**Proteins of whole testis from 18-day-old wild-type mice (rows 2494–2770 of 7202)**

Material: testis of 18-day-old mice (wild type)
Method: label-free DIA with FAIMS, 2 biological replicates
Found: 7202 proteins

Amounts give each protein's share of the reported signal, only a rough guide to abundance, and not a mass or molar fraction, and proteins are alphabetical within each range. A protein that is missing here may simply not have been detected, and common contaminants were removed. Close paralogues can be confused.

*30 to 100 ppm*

| Gene | Protein name |
| --- | --- |
| Acsl3 | Fatty acid CoA ligase Acsl3 |
| Acsl6 | Long-chain-fatty-acid--CoA ligase 6 |
| Adam10 | Disintegrin and metalloproteinase domain-containing protein 10 |
| Ado | 2-aminoethanethiol dioxygenase |
| Adrm1 | Proteasomal ubiquitin receptor ADRM1 |
| Ahcyl2 | Putative adenosylhomocysteinase 3 |
| Alcam | CD166 antigen |
| Aldh5a1 | Succinate-semialdehyde dehydrogenase, mitochondrial |
| Alkbh5 | RNA demethylase ALKBH5 |
| Amdhd2 | N-acetylglucosamine-6-phosphate deacetylase |
| Ankrd13a | Ankyrin repeat domain-containing protein 13A |
| Anxa1 | Annexin A1 |
| Arfip1 | Arfaptin-1 |
| Arhgdib | Rho GDP-dissociation inhibitor 2 |
| Ascc3 | Activating signal cointegrator 1 complex subunit 3 |
| Ash2l | Set1/Ash2 histone methyltransferase complex subunit ASH2 |
| Atg4b | Cysteine protease ATG4B |
| Atp1a2 | Sodium/potassium-transporting ATPase subunit alpha-2 |
| Atp1b3 | Sodium/potassium-transporting ATPase subunit beta-3 |
| Atp2b4 | Plasma membrane calcium-transporting ATPase 4 |
| Atp5mk | ATP synthase F(0) complex subunit k, mitochondrial |
| Atp6v1d | V-type proton ATPase subunit D |
| Bcl7b | B-cell CLL/lymphoma 7 protein family member B |
| Bhmt | Betaine--homocysteine S-methyltransferase 1 |
| Brd4 | Bromodomain-containing protein 4 |
| Brix1 | Ribosome biogenesis protein BRX1 homolog |
| Cand2 | Cullin-associated NEDD8-dissociated protein 2 |
| Capns1 | Calpain small subunit 1 |
| Casp7 | Caspase-7 |
| Cavin2 | Caveolae-associated protein 2 |
| Cc2d1a | Coiled-coil and C2 domain-containing protein 1A |
| Cc2d1b | Coiled-coil and C2 domain-containing protein 1B |
| Ccdc25 | Coiled-coil domain-containing protein 25 |
| Ccdc90b | Coiled-coil domain-containing protein 90B, mitochondrial |
| Cd2bp2 | CD2 antigen cytoplasmic tail-binding protein 2 |
| Cdk11b | Cyclin-dependent kinase 11B |
| Cdyl | Chromodomain Y-like protein |
| Cert1 | Ceramide transfer protein |
| Cfap20 | Cilia- and flagella-associated protein 20 |
| Chdh | Choline dehydrogenase, mitochondrial |
| Chkb | Choline/ethanolamine kinase |
| Chmp7 | Charged multivesicular body protein 7 |
| Chrac1 | Chromatin accessibility complex protein 1 |
| Clpb | Mitochondrial disaggregase |
| Clpp | ATP-dependent Clp protease proteolytic subunit, mitochondrial |
| Clybl | Citramalyl-CoA lyase, mitochondrial |
| Cnot10 | CCR4-NOT transcription complex subunit 10 |
| Cnot2 | CCR4-NOT transcription complex subunit 2 |
| Cog1 | Conserved oligomeric Golgi complex subunit 1 |
| Cog6 | Conserved oligomeric Golgi complex subunit 6 |
| Coq8a | Atypical kinase COQ8A, mitochondrial |
| Coq8b | Atypical kinase COQ8B, mitochondrial |
| Cox5a | Cytochrome c oxidase subunit 5A, mitochondrial |
| Cox7a2l | Cytochrome c oxidase subunit 7A2-like, mitochondrial |
| Cpped1 | Serine/threonine-protein phosphatase CPPED1 |
| Crkl | Crk-like protein |
| Crtap | Cartilage-associated protein |
| Ctnna2 | Catenin alpha-2 |
| Ctr9 | RNA polymerase-associated protein CTR9 homolog |
| Cutc | Copper homeostasis protein cutC homolog |
| Dap3 | Small ribosomal subunit protein mS29 |
| Dcaf1 | DDB1- and CUL4-associated factor 1 |
| Dcun1d5 | DCN1-like protein 5 |
| Ddx20 | Probable ATP-dependent RNA helicase DDX20 |
| Ddx47 | Probable ATP-dependent RNA helicase DDX47 |
| Dhcr7 | 7-dehydrocholesterol reductase |
| Dicer1 | Endoribonuclease Dicer |
| Dmd | Dystrophin |
| Dop1a | Protein DOP1A |
| Dr1 | Protein Dr1 |
| Dusp9 | Dual specificity protein phosphatase |
| Eed | Polycomb protein EED |
| Eef1a2 | Elongation factor 1-alpha 2 |
| Elp2 | Elongator complex protein 2 |
| Emc6 | ER membrane protein complex subunit 6 |
| Eml2 | Echinoderm microtubule-associated protein-like 2 |
| Entpd5 | Ectonucleoside triphosphate diphosphohydrolase 5 |
| Ergic1 | Endoplasmic reticulum-Golgi intermediate compartment protein 1 |
| Ergic2 | Endoplasmic reticulum-Golgi intermediate compartment protein 2 |
| Eri3 | ERI1 exoribonuclease 3 |
| Ermp1 | Endoplasmic reticulum metallopeptidase 1 |
| Exoc1 | Exocyst complex component 1 |
| Exoc3 | Exocyst complex component 3 |
| Fam3c | Protein FAM3C |
| Fam98a | Protein FAM98A |
| Fbxo6 | F-box only protein 6 |
| Fermt2 | Fermitin family homolog 2 |
| Fhl3 | Four and a half LIM domains protein 3 |
| Fmnl3 | Formin-like protein 3 |
| Galk2 | N-acetylgalactosamine kinase |
| Ggh | Gamma-glutamyl hydrolase |
| Gigyf2 | GRB10-interacting GYF protein 2 |
| Glrx | Glutaredoxin-1 |
| Gm4779 | Predicted gene 4779 |
| Gmppb | Mannose-1-phosphate guanylyltransferase catalytic subunit beta |
| Gpam | Glycerol-3-phosphate acyltransferase 1, mitochondrial |
| Gpatch11 | G patch domain-containing protein 11 |
| Gphn | Gephyrin |
| Gpx3 | Glutathione peroxidase 3 |
| Gpx7 | Glutathione peroxidase 7 |
| Gsk3a | Glycogen synthase kinase-3 alpha |
| Gss | Glutathione synthetase |
| Gstz1 | Maleylacetoacetate isomerase |
| H2-Q7/H2-Q8 | H-2 class I histocompatibility antigen, Q7 alpha chain |
| Hexim1 | Protein HEXIM1 |
| Hook3 | Protein Hook homolog 3 |
| Hsdl2 | Hydroxysteroid dehydrogenase-like protein 2 |
| Hspa12a | Heat shock 70 kDa protein 12A |
| Ift25 | Intraflagellar transport protein 25 homolog |
| Inppl1 | Phosphatidylinositol 3,4,5-trisphosphate 5-phosphatase 2 |
| Ints6 | Integrator complex subunit 6 |
| Itih2 | Inter-alpha-trypsin inhibitor heavy chain H2 |
| Kat7 | Histone acetyltransferase KAT7 |
| Kif3a | Kinesin-like protein KIF3A |
| Kifbp | KIF-binding protein |
| Ktn1 | Kinectin |
| Lama5 | Laminin subunit alpha-5 |
| Lin28a | Protein lin-28 homolog A |
| Lin7c | Protein lin-7 homolog C |
| Lman2l | VIP36-like protein |
| Lrch3 | DISP complex protein LRCH3 |
| Lsm6 | U6 snRNA-associated Sm-like protein LSm6 |
| M1ap | Meiosis 1 arrest protein |
| M6pr | Cation-dependent mannose-6-phosphate receptor |
| Maged2 | MAGE family member D2 |
| Maip1 | m-AAA protease-interacting protein 1, mitochondrial |
| Man2a1 | Alpha-mannosidase 2 |
| Map4k4 | Mitogen-activated protein kinase kinase kinase kinase 4 |
| Marcks | Myristoylated alanine-rich C-kinase substrate |
| Mbtps2 | Membrane-bound transcription factor site-2 protease |
| Mecr | Enoyl-[acyl-carrier-protein] reductase, mitochondrial |
| Meig1 | Meiosis-expressed gene 1 protein |
| Micu2 | Calcium uptake protein 2, mitochondrial |
| Mink1 | Misshapen-like kinase 1 |
| Mob2 | MOB kinase activator 2 |
| Morc3 | MORC family CW-type zinc finger protein 3 |
| Mphosph8 | M-phase phosphoprotein 8 |
| Mre11 | Double-strand break repair protein MRE11 |
| Mrpl14 | Large ribosomal subunit protein uL14m |
| Mrpl17 | Large ribosomal subunit protein bL17m |
| Mrpl37 | Large ribosomal subunit protein mL37 |
| Mrpl45 | Large ribosomal subunit protein mL45 |
| Mrpl49 | Large ribosomal subunit protein mL49 |
| Mrps30 | Large ribosomal subunit protein mL65 |
| Mta1 | Metastasis-associated protein MTA1 |
| Mtnd1 | NADH-ubiquinone oxidoreductase chain 1 |
| Mtnd5 | NADH-ubiquinone oxidoreductase chain 5 |
| Nbas | Neuroblastoma amplified sequence |
| Ndrg1 | Protein NDRG1 |
| Nol6 | Nucleolar protein 6 |
| Nol8 | Nucleolar protein 8 |
| Nop16 | Nucleolar protein 16 |
| Nop2 | 28S rRNA (cytosine-C(5))-methyltransferase |
| Nrk | Nik-related protein kinase |
| Nub1 | NEDD8 ultimate buster 1 |
| Nup37 | Nucleoporin Nup37 |
| Nup43 | Nucleoporin Nup43 |
| Nvl | Nuclear valosin-containing protein-like |
| Ogfod3 | 2-oxoglutarate and iron-dependent oxygenase domain-containing protein 3 |
| Ogfr | Opioid growth factor receptor |
| Osbpl8 | Oxysterol-binding protein-related protein 8 |
| Osgep | tRNA N6-adenosine threonylcarbamoyltransferase |
| Oxsr1 | Serine/threonine-protein kinase OSR1 |
| Pacsin2 | Protein kinase C and casein kinase substrate in neurons protein 2 |
| Pals2 | Protein PALS2 |
| Pard6b | Partitioning defective 6 homolog beta |
| Parg | Poly(ADP-ribose) glycohydrolase |
| Pcid2 | PCI domain-containing protein 2 |
| Pds5b | Sister chromatid cohesion protein PDS5 homolog B |
| Pdxk | Pyridoxal kinase |
| Pex11b | Peroxisomal membrane protein 11B |
| Pik3r4 | Phosphoinositide 3-kinase regulatory subunit 4 |
| Pkn2 | Serine/threonine-protein kinase N2 |
| Plekho2 | Pleckstrin homology domain-containing family O member 2 |
| Plin1 | Perilipin-1 |
| Pno1 | RNA-binding protein PNO1 |
| Pnpt1 | Polyribonucleotide nucleotidyltransferase 1, mitochondrial |
| Poglut2 | Protein O-glucosyltransferase 2 |
| Poldip3 | Polymerase delta-interacting protein 3 |
| Polr2d | DNA-directed RNA polymerase II subunit RPB4 |
| Polr2i | DNA-directed RNA polymerase II subunit RPB9 |
| Polr2k | DNA-directed RNA polymerases I, II, and III subunit RPABC4 |
| Polr3f | DNA-directed RNA polymerase III subunit RPC6 |
| Ppm1b | Protein phosphatase 1B |
| Ppp1r2 | Protein phosphatase inhibitor 2 |
| Ppp2r2d | Serine/threonine-protein phosphatase 2A 55 kDa regulatory subunit B delta isoform |
| Ppp2r5e | Serine/threonine-protein phosphatase 2A 56 kDa regulatory subunit epsilon isoform |
| Ppp3ca | Protein phosphatase 3 catalytic subunit alpha |
| Prkar2a | cAMP-dependent protein kinase type II-alpha regulatory subunit |
| Prpf3 | U4/U6 small nuclear ribonucleoprotein Prp3 |
| Prr15 | Proline-rich protein 15 |
| Ptgis | Prostacyclin synthase |
| Q9D7E4 | UPF0449 protein C19orf25 homolog |
| Qsox1 | Sulfhydryl oxidase 1 |
| Rab8b | Ras-related protein Rab-8B |
| Rbm42 | RNA-binding protein 42 |
| Rbm4b | RNA-binding protein 4B |
| Rcl1 | RNA 3'-terminal phosphate cyclase-like protein |
| Rcn1 | Reticulocalbin-1 |
| Reep2 | Receptor expression-enhancing protein 2 |
| Reps1 | RalBP1-associated Eps domain-containing protein 1 |
| Rhox2a | Reproductive homeobox 2A |
| Rnaset2a/Rnaset2b | Ribonuclease T2-A |
| Rpap1 | RNA polymerase II-associated protein 1 |
| Rtn4ip1 | NAD(P)H oxidoreductase RTN4IP1, mitochondrial |
| Runx2 | Runt-related transcription factor 2 |
| Scyl2 | SCY1-like protein 2 |
| Sdr39u1 | Epimerase family protein SDR39U1 |
| Sec24a | Protein transport protein Sec24A |
| Sec24b | Sec24 related gene family, member B (S. cerevisiae) |
| Sec63 | Translocation protein SEC63 homolog |
| Sel1l | Protein sel-1 homolog 1 |
| Selenop | Selenoprotein P |
| Sephs1 | Selenide, water dikinase 1 |
| Sephs2 | Selenide, water dikinase 2 |
| Serping1 | Plasma protease C1 inhibitor |
| Setd3 | Actin-histidine N-methyltransferase |
| Sirt2 | NAD-dependent protein deacetylase sirtuin-2 |
| Slc11a2 | Natural resistance-associated macrophage protein 2 |
| Slc12a9 | Solute carrier family 12 member 9 |
| Slc25a21 | Mitochondrial 2-oxodicarboxylate carrier |
| Slc4a1ap | Solute carrier family 4 (anion exchanger), member 1, adaptor protein |
| Smc1a | Structural maintenance of chromosomes protein 1A |
| Spag9 | C-Jun-amino-terminal kinase-interacting protein 4 |
| Srp14 | Signal recognition particle 14 kDa protein |
| Stard5 | StAR-related lipid transfer protein 5 |
| Strip1 | Striatin-interacting protein 1 |
| Stxbp3 | Syntaxin-binding protein 3 |
| Syce1 | Synaptonemal complex central element protein 1 |
| Sympk | Symplekin |
| Taf9b | Transcription initiation factor TFIID subunit 9B |
| Taok1 | Serine/threonine-protein kinase TAO1 |
| Tbcc | Tubulin-specific chaperone C |
| Tbl3 | Transducin beta-like protein 3 |
| Tcof1 | Treacle protein |
| Tex264 | Testis-expressed protein 264 homolog |
| Tfb1m | Dimethyladenosine transferase 1, mitochondrial |
| Tfip11 | Tuftelin-interacting protein 11 |
| Tigar | Fructose-2,6-bisphosphatase TIGAR |
| Timeless | Protein timeless homolog |
| Timm13 | Mitochondrial import inner membrane translocase subunit Tim13 |
| Tktl1 | Transketolase-like protein 1 |
| Tle1 | Transducin-like enhancer protein 1 |
| Tmtc3 | Protein O-mannosyl-transferase TMTC3 |
| Tmx2 | Thioredoxin-related transmembrane protein 2 |
| Tmx4 | Thioredoxin-related transmembrane protein 4 |
| Trappc1 | Trafficking protein particle complex subunit 1 |
| Trappc6b | Trafficking protein particle complex subunit 6B |
| Trmt1 | tRNA (guanine(26)-N(2))-dimethyltransferase |
| Trmt112 | Multifunctional methyltransferase subunit TRM112-like protein |
| Trmt2a | tRNA (uracil-5-)-methyltransferase homolog A |
| Trrap | Transformation/transcription domain-associated protein |
| Ttc1 | Tetratricopeptide repeat protein 1 |
| Tubgcp2 | Gamma-tubulin complex component 2 |
| Uba5 | Ubiquitin-like modifier-activating enzyme 5 |
| Ube2a | Ubiquitin-conjugating enzyme E2 A |
| Ube2q1 | Ubiquitin-conjugating enzyme E2 Q1 |
| Ube3c | Ubiquitin-protein ligase E3C |
| Ubr7 | Putative E3 ubiquitin-protein ligase UBR7 |
| Ubxn6 | UBX domain-containing protein 6 |
| Unc45a | Protein unc-45 homolog A |
| Usp10 | Ubiquitin carboxyl-terminal hydrolase 10 |
| Usp15 | Ubiquitin carboxyl-terminal hydrolase 15 |
| Utp4 | U3 small nucleolar RNA-associated protein 4 homolog |
| Vma22 | Vacuolar ATPase assembly protein VMA22 |
| Vps13c | Intermembrane lipid transfer protein VPS13C |
| Vps33b | Vacuolar protein sorting-associated protein 33B |
| Vps4a | Vacuolar protein sorting-associated protein 4A |
| Vps50 | Syndetin |
| Vrk3 | Serine/threonine-protein kinase VRK3 |
| Wdr47 | WD repeat-containing protein 47 |
| Wdr5 | WD repeat-containing protein 5 |
| Xrcc6 | X-ray repair cross-complementing protein 6 |
| Zcchc8 | Zinc finger CCHC domain-containing protein 8 |
| Zcwpw1 | Zinc finger CW-type PWWP domain protein 1 |
| Znf638 | Zinc finger protein 638 |
| Znrd2 | Protein ZNRD2 |